# ZMO1243, Uncharacterized protein ZMO1243, Zymomonas mobilis [P30794]

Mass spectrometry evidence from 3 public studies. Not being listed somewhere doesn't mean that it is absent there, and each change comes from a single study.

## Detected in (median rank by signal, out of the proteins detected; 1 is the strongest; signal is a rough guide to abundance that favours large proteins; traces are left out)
cultured cells	#1000 of 1700 (1 study)

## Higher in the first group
cell pellets of Zymomonas mobilis ZM4 expressing Caulobacter crescentus glycosyl hydrolase GH3; cellobiose-adapted growth vs glucose growth: quantified only in cellobiose (n=3)
cell pellets of Zymomonas mobilis ZM4 expressing Caulobacter crescentus glycosyl hydrolase GH3; sucrose-adapted growth vs glucose growth: quantified only in sucrose (n=3)
extracellular fraction (culture supernatant) of Zymomonas mobilis ZM4 expressing Caulobacter crescentus glycosyl hydrolase GH3; cellobiose-adapted growth vs glucose growth: 2.5× (n=3)
extracellular fraction (culture supernatant) of Zymomonas mobilis ZM4 expressing Caulobacter crescentus glycosyl hydrolase GH3; sucrose-adapted growth vs glucose growth: 2.3× (n=3)
Zymomonas mobilis ZM4 cultures grown anaerobically; 0.3 M ethanol vs untreated minimal medium: 1.5× (n=3)

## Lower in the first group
Zymomonas mobilis ZM4 cultures grown anaerobically; 50% hydrolysate vs minimal medium: 1.6× (n=3)
Zymomonas mobilis ZM4 cultures grown anaerobically; 100% hydrolysate vs minimal medium: 1.6× (n=3)